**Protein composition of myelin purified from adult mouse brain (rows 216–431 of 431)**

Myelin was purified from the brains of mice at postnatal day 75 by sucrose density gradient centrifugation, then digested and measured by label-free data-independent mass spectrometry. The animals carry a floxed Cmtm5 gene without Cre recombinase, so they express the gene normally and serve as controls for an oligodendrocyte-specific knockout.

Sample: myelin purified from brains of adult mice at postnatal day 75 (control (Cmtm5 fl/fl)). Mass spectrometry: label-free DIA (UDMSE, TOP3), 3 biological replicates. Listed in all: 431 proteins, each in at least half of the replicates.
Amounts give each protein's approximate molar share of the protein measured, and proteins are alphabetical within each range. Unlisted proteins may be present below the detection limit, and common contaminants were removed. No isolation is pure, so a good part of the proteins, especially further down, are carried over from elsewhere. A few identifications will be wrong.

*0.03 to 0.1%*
gene,name
Adam22,Disintegrin and metalloproteinase domain-containing protein 22
Bsg,Basigin
Cadm3,Cell adhesion molecule 3
Camk2b,Calcium/calmodulin-dependent protein kinase type II subunit beta
Canx,Calnexin
Cap1,Adenylyl cyclase-associated protein 1
Cisd1,CDGSH iron-sulfur domain-containing protein 1
Cnrip1,CB1 cannabinoid receptor-interacting protein 1
Coro1c,Coronin-1C
Cst3,Cystatin-C
Cyb5b,Cytochrome b5 type B
Dlat,"Dihydrolipoyllysine-residue acetyltransferase component of pyruvate dehydrogenase complex, mitochondrial"
Dld,"Dihydrolipoyl dehydrogenase, mitochondrial"
Dlst,"Dihydrolipoyllysine-residue succinyltransferase component of 2-oxoglutarate dehydrogenase complex, mitochondrial"
Dusp15,Dual specificity protein phosphatase 15
Ehd3,EH domain-containing protein 3
Eno2,Gamma-enolase
Eno3,Beta-enolase
Epb41l3,Band 4.1-like protein 3
Fam177a1,Protein FAM177A1
Gap43,Neuromodulin
Gdi2,Rab GDP dissociation inhibitor beta
Gltp,Glycolipid transfer protein
Gnb4,Guanine nucleotide-binding protein subunit beta-4
Gng7,Guanine nucleotide-binding protein G(I)/G(S)/G(O) subunit gamma-7
Gpr37,Prosaposin receptor GPR37
Gpx4,Phospholipid hydroperoxide glutathione peroxidase GPX4
Hsp90aa1,Heat shock protein HSP 90-alpha
Hsp90ab1,Heat shock protein HSP 90-beta
Hspd1,"60 kDa heat shock protein, mitochondrial"
Immt,MICOS complex subunit Mic60
Jup,Junction plakoglobin
Kcna1,Potassium voltage-gated channel subfamily A member 1
Kcna2,Potassium voltage-gated channel subfamily A member 2
Kras,GTPase KRas
Ndufa6,NADH dehydrogenase [ubiquinone] 1 alpha subcomplex subunit 6
Ndufa8,NADH dehydrogenase [ubiquinone] 1 alpha subcomplex subunit 8
Ndufa9,"NADH dehydrogenase [ubiquinone] 1 alpha subcomplex subunit 9, mitochondrial"
Ndufs3,"NADH dehydrogenase [ubiquinone] iron-sulfur protein 3, mitochondrial"
Ndufs8,"NADH dehydrogenase [ubiquinone] iron-sulfur protein 8, mitochondrial"
Nipsnap1,Protein NipSnap homolog 1
Nptn,Neuroplastin
Omg,Oligodendrocyte-myelin glycoprotein
Oxct1,"Succinyl-CoA:3-ketoacid coenzyme A transferase 1, mitochondrial"
Padi2,Protein-arginine deiminase type-2
Pebp1,Phosphatidylethanolamine-binding protein 1
Pfkm,"ATP-dependent 6-phosphofructokinase, muscle type"
Phb1,Prohibitin 1
Phb2,Prohibitin-2
Plcb1,"1-phosphatidylinositol 4,5-bisphosphate phosphodiesterase beta-1"
Prkcg,Protein kinase C gamma type
Rab2a,Ras-related protein Rab-2A
Rab3a,Ras-related protein Rab-3A
Ran,GTP-binding nuclear protein Ran
Rida,2-iminobutanoate/2-iminopropanoate deaminase
Rras2,Ras-related protein R-Ras2
Sdha,"Succinate dehydrogenase [ubiquinone] flavoprotein subunit, mitochondrial"
Sfxn3,Sideroflexin-3
Slc25a11,Mitochondrial 2-oxoglutarate/malate carrier protein
Slc25a22,Mitochondrial glutamate carrier 1
Slc6a9,Sodium- and chloride-dependent glycine transporter 1
Syn1,Synapsin-1
Syt1,Synaptotagmin-1
Tpi1,Triosephosphate isomerase
Tufm,"Elongation factor Tu, mitochondrial"
Uchl1,Ubiquitin carboxyl-terminal hydrolase isozyme L1
Uqcrb,Cytochrome b-c1 complex subunit 7
Vamp3,Vesicle-associated membrane protein 3
Vsnl1,Visinin-like protein 1
Wdr1,WD repeat-containing protein 1
Ywhag,14-3-3 protein gamma

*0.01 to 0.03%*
gene_name,protein_name
Acat1,"Acetyl-CoA acetyltransferase, mitochondrial"
Acot7,Cytosolic acyl coenzyme A thioester hydrolase
Actr1a,Alpha-centractin
Actr3,Actin-related protein 3
Aldh1b1,"Aldehyde dehydrogenase X, mitochondrial"
Aldh3b1,Aldehyde dehydrogenase family 3 member B1
Aldoc,Fructose-bisphosphate aldolase C
Ank3,Ankyrin-3
Anxa2,Annexin A2
Anxa5,Annexin A5
Ap2a1,AP-2 complex subunit alpha-1
Ap2a2,AP-2 complex subunit alpha-2
Ap2b1,AP-2 complex subunit beta
Ap2m1,AP-2 complex subunit mu
Apoo,MICOS complex subunit Mic26
Arl8a,ADP-ribosylation factor-like protein 8A
Aspa,Aspartoacylase
Ass1,Argininosuccinate synthase
Atp1b2,Sodium/potassium-transporting ATPase subunit beta-2
Atp2b1,Plasma membrane calcium-transporting ATPase 1
Atp5me,"ATP synthase F(0) complex subunit e, mitochondrial"
Atp6v1d,V-type proton ATPase subunit D
Atp6v1h,V-type proton ATPase subunit H
Auh,"Methylglutaconyl-CoA hydratase, mitochondrial"
Bdh1,"D-beta-hydroxybutyrate dehydrogenase, mitochondrial"
Bphl,Serine hydrolase BPHL
Cadm2,Cell adhesion molecule 2
Camk2g,Calcium/calmodulin-dependent protein kinase type II subunit gamma
Cct2,T-complex protein 1 subunit beta
Cfl2,Cofilin-2
Clec2l,C-type lectin domain family 2 member L
Cntn2,Contactin-2
Cntnap2,Contactin-associated protein-like 2
Ctbp1,C-terminal-binding protein 1
Cyrib,CYFIP-related Rac1 interactor B
Dlg1,Disks large homolog 1
Dnm3,Dynamin-3
Dpysl3,Dihydropyrimidinase-related protein 3
Dpysl4,Dihydropyrimidinase-related protein 4
Dsp,Desmoplakin
Dstn,Destrin
Echs1,"Enoyl-CoA hydratase, mitochondrial"
Ehd1,EH domain-containing protein 1
Epb41l2,Band 4.1-like protein 2
Fabp5,Fatty acid-binding protein 5
Gfap,Glial fibrillary acidic protein
Gls,"Glutaminase kidney isoform, mitochondrial"
Glud1,"Glutamate dehydrogenase 1, mitochondrial"
Gna11,Guanine nucleotide-binding protein subunit alpha-11
Gna13,Guanine nucleotide-binding protein subunit alpha-13
Gng2,Guanine nucleotide-binding protein G(I)/G(S)/G(O) subunit gamma-2
Gng3,Guanine nucleotide-binding protein G(I)/G(S)/G(O) subunit gamma-3
Golga7,Golgin subfamily A member 7
Gpd1,"Glycerol-3-phosphate dehydrogenase [NAD(+)], cytoplasmic"
Gstm5,Glutathione S-transferase Mu 5
H4c1,Histone H4
Hspa12a,Heat shock 70 kDa protein 12A
Hspa5,Endoplasmic reticulum chaperone BiP
Hspa9,"Stress-70 protein, mitochondrial"
Hspe1,"10 kDa heat shock protein, mitochondrial"
Idh3g,"Isocitrate dehydrogenase [NAD] subunit gamma 1, mitochondrial"
Lancl1,Glutathione S-transferase LANCL1
Lap3,Cytosol aminopeptidase
Ldha,L-lactate dehydrogenase A chain
Lgi1,Leucine-rich glioma-inactivated protein 1
Llgl1,Lethal(2) giant larvae protein homolog 1
Lrrc57,Leucine-rich repeat-containing protein 57
Ly6h,Lymphocyte antigen 6H
Macrod1,ADP-ribose glycohydrolase MACROD1
Map1a,Microtubule-associated protein 1A
Map1b,Microtubule-associated protein 1B
Map6d1,MAP6 domain-containing protein 1
Mapk1,Mitogen-activated protein kinase 1
Mpc2,Mitochondrial pyruvate carrier 2
Myadm,Myeloid-associated differentiation marker
Napa,Alpha-soluble NSF attachment protein
Napb,Beta-soluble NSF attachment protein
Ndufa10,"NADH dehydrogenase [ubiquinone] 1 alpha subcomplex subunit 10, mitochondrial"
Ndufa12,NADH dehydrogenase [ubiquinone] 1 alpha subcomplex subunit 12
Ndufa2,NADH dehydrogenase [ubiquinone] 1 alpha subcomplex subunit 2
Ndufa7,NADH dehydrogenase [ubiquinone] 1 alpha subcomplex subunit 7
Ndufb10,NADH dehydrogenase [ubiquinone] 1 beta subcomplex subunit 10
Ndufb11,"NADH dehydrogenase [ubiquinone] 1 beta subcomplex subunit 11, mitochondrial"
Ndufb4,NADH dehydrogenase [ubiquinone] 1 beta subcomplex subunit 4
Ndufb8,"NADH dehydrogenase [ubiquinone] 1 beta subcomplex subunit 8, mitochondrial"
Ndufb9,NADH dehydrogenase [ubiquinone] 1 beta subcomplex subunit 9
Ndufs2,"NADH dehydrogenase [ubiquinone] iron-sulfur protein 2, mitochondrial"
Ndufs4,"NADH dehydrogenase [ubiquinone] iron-sulfur protein 4, mitochondrial"
Ndufs5,NADH dehydrogenase [ubiquinone] iron-sulfur protein 5
Ndufv1,"NADH dehydrogenase [ubiquinone] flavoprotein 1, mitochondrial"
Ndufv2,"NADH dehydrogenase [ubiquinone] flavoprotein 2, mitochondrial"
Ogdh,2-oxoglutarate dehydrogenase complex component E1
Pafah1b1,Platelet-activating factor acetylhydrolase IB subunit beta
Pcmt1,Protein-L-isoaspartate(D-aspartate) O-methyltransferase
Pdia3,Protein disulfide-isomerase A3
Pex5l,PEX5-related protein
Pfkl,"ATP-dependent 6-phosphofructokinase, liver type"
Pfn1,Profilin-1
Pgam1,Phosphoglycerate mutase 1
Pip4k2a,Phosphatidylinositol 5-phosphate 4-kinase type-2 alpha
Ppp2r1a,Serine/threonine-protein phosphatase 2A 65 kDa regulatory subunit A alpha isoform
Prdx3,"Thioredoxin-dependent peroxide reductase, mitochondrial"
Prkaca,cAMP-dependent protein kinase catalytic subunit alpha
Prkcb,Protein kinase C beta type
Rab18,Ras-related protein Rab-18
Rab1a,Ras-related protein Rab-1A
Rab1b,Ras-related protein Rab-1B
Rab31,Ras-related protein Rab-31
Rab5a,Ras-related protein Rab-5A
Rab5b,Ras-related protein Rab-5B
Rab5c,Ras-related protein Rab-5C
Rab6a,Ras-related protein Rab-6A
Rab7a,Ras-related protein Rab-7a
Rap2a,Ras-related protein Rap-2a
Sccpdh,Saccharopine dehydrogenase-like oxidoreductase
Sdhb,"Succinate dehydrogenase [ubiquinone] iron-sulfur subunit, mitochondrial"
Septin5,Septin-5
Serpinb1a,Leukocyte elastase inhibitor A
Slc2a1,"Solute carrier family 2, facilitated glucose transporter member 1"
Slc3a2,Amino acid transporter heavy chain SLC3A2
Slc6a11,Sodium- and chloride-dependent GABA transporter 3
Stx1a,Syntaxin-1A
Stxbp6,Syntaxin-binding protein 6
Sucla2,"Succinate--CoA ligase [ADP-forming] subunit beta, mitochondrial"
Suclg1,"Succinate--CoA ligase [ADP/GDP-forming] subunit alpha, mitochondrial"
Tagln3,Transgelin-3
Tnr,Tenascin-R
Tomm70,Mitochondrial import receptor subunit TOM70
Tst,Thiosulfate sulfurtransferase
Uqcrq,Cytochrome b-c1 complex subunit 8
Vcp,Transitional endoplasmic reticulum ATPase
Ywhab,14-3-3 protein beta/alpha
Ywhah,14-3-3 protein eta

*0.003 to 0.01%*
gene,description
Amph,Amphiphysin
Cacybp,Calcyclin-binding protein
Camk2d,Calcium/calmodulin-dependent protein kinase type II subunit delta
Ezr,Ezrin
Gnai3,Guanine nucleotide-binding protein G(i) subunit alpha-3
Hcn2,Potassium/sodium hyperpolarization-activated cyclic nucleotide-gated channel 2
Hprt1,Hypoxanthine-guanine phosphoribosyltransferase
Park7,Parkinson disease protein 7 homolog
Ppp1cb,Serine/threonine-protein phosphatase PP1-beta catalytic subunit
Rab8b,Ras-related protein Rab-8B
Vim,Vimentin

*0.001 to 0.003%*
gene,protein_name
Msn,Moesin